# Protein content of uninfected bone marrow-derived macrophages from young mice (1 to 270 of 2163)

Bone marrow cells from young adult female C57BL/6 mice were differentiated into macrophages over a week in culture with L929-conditioned medium, which supplies the growth factor M-CSF. They were then left uninfected and serve as the baseline for infection and aging comparisons. Whole-cell lysates were digested and measured by label-free mass spectrometry.

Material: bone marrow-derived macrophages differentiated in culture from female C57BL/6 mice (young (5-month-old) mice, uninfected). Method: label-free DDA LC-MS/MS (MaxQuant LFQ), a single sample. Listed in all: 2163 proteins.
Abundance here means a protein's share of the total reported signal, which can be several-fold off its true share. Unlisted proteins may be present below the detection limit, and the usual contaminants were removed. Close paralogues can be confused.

Gene,Protein name,Share (%)
Actb,"Actin, cytoplasmic 1",6.5
Prdx1,Peroxiredoxin-1,2.5
Prdx4,Peroxiredoxin-4,2.4
Lgals3,Galectin-3,1.8
Psap,Prosaposin,1.7
Gapdh,Glyceraldehyde-3-phosphate dehydrogenase,1.4
Hist1h2bp/H2bc12/H2bc4/…,Histone H2B type 1-P,1.3
Lyz2,Lysozyme C-2,1.2
Eef1a1,Elongation factor 1-alpha 1,1.2
Gpnmb,Transmembrane glycoprotein NMB,1.1
Vim,Vimentin,1
Lgals1,Galectin-1,1
H4c1,Histone H4,0.95
H2ac12/Hist1h2an/H2ac4/…,Histone H2A type 1-H,0.84
Pkm,Pyruvate kinase PKM,0.76
Ppia,Peptidyl-prolyl cis-trans isomerase A,0.69
H3c2,Histone H3.2,0.64
S100a4,Protein S100-A4,0.61
Ctsd,Cathepsin D,0.53
Aldoa,Fructose-bisphosphate aldolase A,0.5
Actbl2,Beta-actin-like protein 2,0.46
Cfl1,Cofilin-1,0.43
Ctsb,Cathepsin B,0.43
Cstb,Cystatin-B,0.4
Eno1,Alpha-enolase,0.4
Capg,Macrophage-capping protein,0.37
Akr1a1,Aldo-keto reductase family 1 member A1,0.36
S100a6,Protein S100-A6,0.36
H1-2,Histone H1.2,0.34
Tuba1c,Tubulin alpha-1C chain,0.34
Smc3,Structural maintenance of chromosomes protein 3,0.31
Anxa5,Annexin A5,0.31
Ctss,Cathepsin S,0.3
Pfn1,Profilin-1,0.29
Cap1,Adenylyl cyclase-associated protein 1,0.29
Hspa8,Heat shock cognate 71 kDa protein,0.29
Pgk1,Phosphoglycerate kinase 1,0.28
Nme2,Nucleoside diphosphate kinase B,0.28
Tubb5,Tubulin beta-5 chain,0.27
Fabp5,Fatty acid-binding protein 5,0.27
Calm3/Calm2/Calm1/…,Calmodulin-3,0.27
Msn,Moesin,0.26
Sh3bgrl3,SH3 domain-binding glutamic acid-rich-like protein 3,0.26
Arhgdia,Rho GDP-dissociation inhibitor 1,0.26
Pgam1,Phosphoglycerate mutase 1,0.26
Cd68,Macrosialin,0.25
Cotl1,Coactosin-like protein,0.25
Anxa1,Annexin A1,0.24
Tmsb4x,Thymosin beta-4,0.24
Lcp1,Plastin-2,0.24
Slc25a5,ADP/ATP translocase 2,0.24
Ldha,L-lactate dehydrogenase A chain,0.24
Lamp1,Lysosome-associated membrane glycoprotein 1,0.23
Tubb4b/Tubb4a,Tubulin beta-4B chain,0.23
Ckb,Creatine kinase B-type,0.22
Atp5f1b,"ATP synthase F(1) complex catalytic subunit beta, mitochondrial",0.21
Gstm1,Glutathione S-transferase Mu 1,0.21
Myl6,Myosin light polypeptide 6,0.21
Anxa2,Annexin A2,0.21
Ahnak,AHNAK nucleoprotein,0.21
Mif,Macrophage migration inhibitory factor,0.2
Rab6a/Rab6b,Ras-related protein Rab-6A,0.19
Cse1l,Exportin-2,0.19
Tpi1,Triosephosphate isomerase,0.19
Gsn,Gelsolin,0.19
Anpep,Aminopeptidase N,0.19
Ywhaz,14-3-3 protein zeta/delta,0.18
Esd,S-formylglutathione hydrolase,0.18
Tmsb10,Thymosin beta-10,0.18
Rps27a/Uba52/Ubb/…,Ubiquitin-ribosomal protein eS31 fusion protein,0.18
Pgd,"6-phosphogluconate dehydrogenase, decarboxylating",0.18
Aldh2,"Aldehyde dehydrogenase, mitochondrial",0.17
Hsp90ab1,Heat shock protein HSP 90-beta,0.17
Tkt,Transketolase,0.17
Cct2,T-complex protein 1 subunit beta,0.17
Sod1,Superoxide dismutase [Cu-Zn],0.17
Rnh1,Ribonuclease inhibitor,0.17
Tpm3-rs7,"Tropomyosin 3, related sequence 7",0.16
Calr,Calreticulin,0.15
Taldo1,Transaldolase,0.15
Vdac2,Non-selective voltage-gated ion channel VDAC2,0.15
Wdr1,WD repeat-containing protein 1,0.15
Ywhah,14-3-3 protein eta,0.14
Tagln2,Transgelin-2,0.14
Slc25a3,Solute carrier family 25 member 3,0.14
Eef2,Elongation factor 2,0.14
Cndp2,Cytosolic non-specific dipeptidase,0.14
Txn,Thioredoxin,0.14
Tgm2,Protein-glutamine gamma-glutamyltransferase 2,0.14
Ap2a1,AP-2 complex subunit alpha-1,0.14
Alox5ap,Arachidonate 5-lipoxygenase-activating protein,0.13
Flna,Filamin-A,0.13
Rab1a,Ras-related protein Rab-1A,0.13
Npc2,NPC intracellular cholesterol transporter 2,0.13
Edil3,EGF-like repeat and discoidin I-like domain-containing protein 3,0.13
Atp5f1a,"ATP synthase F(1) complex subunit alpha, mitochondrial",0.13
Rplp2,Large ribosomal subunit protein P2,0.13
Dbi,Acyl-CoA-binding protein,0.13
Vat1,Synaptic vesicle membrane protein VAT-1 homolog,0.13
Hspa5,Endoplasmic reticulum chaperone BiP,0.13
H1-5,Histone H1.5,0.12
Rac2,Ras-related C3 botulinum toxin substrate 2,0.12
Actr2,Actin-related protein 2,0.12
Ywhag,14-3-3 protein gamma,0.12
Blvrb,Flavin reductase (NADPH),0.12
Uchl1,Ubiquitin carboxyl-terminal hydrolase isozyme L1,0.12
Stam2,Signal transducing adapter molecule 2,0.12
P4hb,Protein disulfide-isomerase,0.12
Clic1,Chloride intracellular channel protein 1,0.12
Lipa,Lysosomal acid lipase/cholesteryl ester hydrolase,0.12
Arhgdib,Rho GDP-dissociation inhibitor 2,0.12
Serpinb6,Serpin B6,0.12
Creg1,Protein CREG1,0.12
H1-4,Histone H1.4,0.11
Rplp0,Large ribosomal subunit protein uL10,0.11
Grn,Progranulin,0.11
Prdx2,Peroxiredoxin-2,0.11
Pdia3,Protein disulfide-isomerase A3,0.11
Rpl23a,Large ribosomal subunit protein uL23,0.11
Rhog,Rho-related GTP-binding protein RhoG,0.11
Gnb2,Guanine nucleotide-binding protein G(I)/G(S)/G(T) subunit beta-2,0.11
Hint1,Adenosine 5'-monophosphoramidase HINT1,0.11
Rpl14,Large ribosomal subunit protein eL14,0.11
Basp1,Brain acid soluble protein 1,0.11
Cdc42,Cell division control protein 42 homolog,0.11
Arpc4,Actin-related protein 2/3 complex subunit 4,0.1
Rpsa,Small ribosomal subunit protein uS2,0.1
Ywhae,14-3-3 protein epsilon,0.1
Tln1,Talin-1,0.1
Rpl13,Large ribosomal subunit protein eL13,0.1
Atp6v1a,V-type proton ATPase catalytic subunit A,0.1
Cltc,Clathrin heavy chain 1,0.1
Rpl31,Large ribosomal subunit protein eL31,0.1
Mpeg1,Macrophage-expressed gene 1 protein,0.099
Mdh2,"Malate dehydrogenase, mitochondrial",0.099
Rpl27a,Large ribosomal subunit protein uL15,0.099
Actr3,Actin-related protein 3,0.098
Anxa4,Annexin A4,0.097
Coro1a,Coronin-1A,0.097
Atox1,Copper transport protein ATOX1,0.095
Arpc5,Actin-related protein 2/3 complex subunit 5,0.095
Myh9,Myosin-9,0.094
Arpc3,Actin-related protein 2/3 complex subunit 3,0.094
Cat,Catalase,0.093
Hnrnpa2b1,Heterogeneous nuclear ribonucleoproteins A2/B1,0.091
Eif4a1,Eukaryotic initiation factor 4A-I,0.09
Cd36,Platelet glycoprotein 4,0.09
Gdi2,Rab GDP dissociation inhibitor beta,0.09
Atp6v1b2,"V-type proton ATPase subunit B, brain isoform",0.089
Ptma,Prothymosin alpha,0.089
Vcp,Transitional endoplasmic reticulum ATPase,0.088
Ahnak2,AHNAK nucleoprotein 2,0.088
Ostf1,Osteoclast-stimulating factor 1,0.087
Mdh1,"Malate dehydrogenase, cytoplasmic",0.086
Hspe1,"10 kDa heat shock protein, mitochondrial",0.086
Ywhab,14-3-3 protein beta/alpha,0.085
S100a11,Protein S100-A11,0.084
Hsp90b1,Endoplasmin,0.083
Pebp1,Phosphatidylethanolamine-binding protein 1,0.082
Arpc1b,Actin-related protein 2/3 complex subunit 1B,0.081
Pld3,5'-3' exonuclease PLD3,0.081
Sgpl1,Sphingosine-1-phosphate lyase 1,0.081
Hmox1,Heme oxygenase 1,0.081
Rpl21,Large ribosomal subunit protein eL21,0.08
Rhoa/Rhoc,Transforming protein RhoA,0.08
Efhd2,EF-hand domain-containing protein D2,0.079
Tpt1,Translationally-controlled tumor protein,0.079
Tpm3,"Tropomyosin 3, gamma",0.079
Atp6v0c,V-type proton ATPase 16 kDa proteolipid subunit c,0.078
Rpl4,Large ribosomal subunit protein uL4,0.078
Rtn4,Reticulon-4,0.078
Rps26,Small ribosomal subunit protein eS26,0.078
Lasp1,LIM and SH3 domain protein 1,0.078
Gnai2,Guanine nucleotide-binding protein G(i) subunit alpha-2,0.077
Rab7a,Ras-related protein Rab-7a,0.077
Arpc2,Actin-related protein 2/3 complex subunit 2,0.076
H1-3,Histone H1.3,0.076
Hspd1,"60 kDa heat shock protein, mitochondrial",0.075
Ran,GTP-binding nuclear protein Ran,0.075
Npm1,Nucleophosmin,0.075
Rps3a,Small ribosomal subunit protein eS1,0.075
Ctsz,Cathepsin Z,0.075
Hcls1,Hematopoietic lineage cell-specific protein,0.074
Glud1,"Glutamate dehydrogenase 1, mitochondrial",0.074
Rpl22,Large ribosomal subunit protein eL22,0.074
Iqgap1,Ras GTPase-activating-like protein IQGAP1,0.074
Rpl8,Large ribosomal subunit protein uL2,0.074
S100a10,Protein S100-A10,0.074
Rpl18,Large ribosomal subunit protein eL18,0.074
Stom,Stomatin,0.072
Ppib,Peptidyl-prolyl cis-trans isomerase B,0.072
Myl1/Myl3,"Myosin light chain 1/3, skeletal muscle isoform",0.072
Rps18,Small ribosomal subunit protein uS13,0.072
Rps14,Small ribosomal subunit protein uS11,0.072
Capza2,F-actin-capping protein subunit alpha-2,0.071
Hnrnpa3,Heterogeneous nuclear ribonucleoprotein A3,0.071
Rpl11,Large ribosomal subunit protein uL5,0.071
Rac1/Rac3,Ras-related C3 botulinum toxin substrate 1,0.071
Rab14,Ras-related protein Rab-14,0.071
Rpl7a,Large ribosomal subunit protein eL8,0.071
Arl8b,ADP-ribosylation factor-like protein 8B,0.07
Rps3,Small ribosomal subunit protein uS3,0.07
Rpl10a,Large ribosomal subunit protein uL1,0.07
Rpl29,Large ribosomal subunit protein eL29,0.069
Lamp2,Lysosome-associated membrane glycoprotein 2,0.069
Rpl15,Large ribosomal subunit protein eL15,0.068
Capzb,F-actin-capping protein subunit beta,0.068
Rpl26,Large ribosomal subunit protein uL24,0.068
Rps12,Small ribosomal subunit protein eS12,0.068
Tuba1b,Tubulin alpha-1B chain,0.068
Coro1c,Coronin-1C,0.068
Arf1/Arf3,ADP-ribosylation factor 1,0.067
Rpl23,Large ribosomal subunit protein uL14,0.067
Rps6,Small ribosomal subunit protein eS6,0.067
Gpi,Glucose-6-phosphate isomerase,0.067
Idh1,Isocitrate dehydrogenase [NADP] cytoplasmic,0.066
Cyb5a,Cytochrome b5,0.066
Snx3,Sorting nexin-3,0.065
Actn1,Alpha-actinin-1,0.065
Atp5if1,"ATPase inhibitor, mitochondrial",0.065
Rplp1,Large ribosomal subunit protein P1,0.065
Prdx5,"Peroxiredoxin-5, mitochondrial",0.065
Rpl10/Rpl10l,Large ribosomal subunit protein uL16,0.065
Rpl35,Large ribosomal subunit protein uL29,0.065
Rpl19,Large ribosomal subunit protein eL19,0.064
Got2,"Aspartate aminotransferase, mitochondrial",0.064
Rps11,Small ribosomal subunit protein uS17,0.063
Akr1b1,Aldo-keto reductase family 1 member B1,0.063
Rpl28,Large ribosomal subunit protein eL28,0.063
Rps4x,Small ribosomal subunit protein eS4,0.062
Rps8,Small ribosomal subunit protein eS8,0.062
G6pdx,Glucose-6-phosphate 1-dehydrogenase X,0.062
Rpl7,Large ribosomal subunit protein uL30,0.062
Gak,Cyclin-G-associated kinase,0.061
Myl12a,"Myosin, light chain 12A, regulatory, non-sarcomeric",0.061
Hspa9,"Stress-70 protein, mitochondrial",0.061
Rpl12,Large ribosomal subunit protein uL11,0.06
Ezr,Ezrin,0.06
Por,NADPH--cytochrome P450 reductase,0.06
Rps25,Small ribosomal subunit protein eS25,0.06
Pcbp1,Poly(rC)-binding protein 1,0.059
Rap1b,Ras-related protein Rap-1b,0.059
Lmna,Prelamin-A/C,0.059
Rpl30,Large ribosomal subunit protein eL30,0.059
Rpl27,Large ribosomal subunit protein eL27,0.059
Rpl24,Large ribosomal subunit protein eL24,0.059
Rps2,Small ribosomal subunit protein uS5,0.058
Cs,"Citrate synthase, mitochondrial",0.058
Rack1,Small ribosomal subunit protein RACK1,0.058
Atp6v1g1,V-type proton ATPase subunit G 1,0.058
Pitpna,Phosphatidylinositol transfer protein alpha isoform,0.058
Eef1d,Elongation factor 1-delta,0.058
Rab11b/Rab11a,Ras-related protein Rab-11B,0.058
Rps20,Small ribosomal subunit protein uS10,0.057
Rps19,Small ribosomal subunit protein eS19,0.057
Mtco2,Cytochrome c oxidase subunit 2,0.057
Dpysl2,Dihydropyrimidinase-related protein 2,0.057
Ctsa,Lysosomal protective protein,0.056
Itgb2,Integrin beta-2,0.056
Itgam,Integrin alpha-M,0.056
Anxa3,Annexin A3,0.055
Rpl6,Large ribosomal subunit protein eL6,0.055
Mtpn,Myotrophin,0.054
Nceh1,Neutral cholesterol ester hydrolase 1,0.054
Rpl36,Large ribosomal subunit protein eL36,0.054
Rpl32,Large ribosomal subunit protein eL32,0.054
Hnrnpd,Heterogeneous nuclear ribonucleoprotein D0,0.054
Cyb5r3,NADH-cytochrome b5 reductase 3,0.054
Rps9,Small ribosomal subunit protein uS4,0.054
Pnp,Purine nucleoside phosphorylase,0.054

Alongside actin, glycolytic enzymes and histones, the most abundant proteins include classic macrophage and lysosomal markers such as galectin-3, prosaposin, lysozyme C-2, Gpnmb and cathepsins D, B and S. Peroxiredoxins 1 and 4 also rank high, in line with the strong antioxidant capacity of phagocytes. The replicates are repeated injections of the same sample rather than cells from separate mice.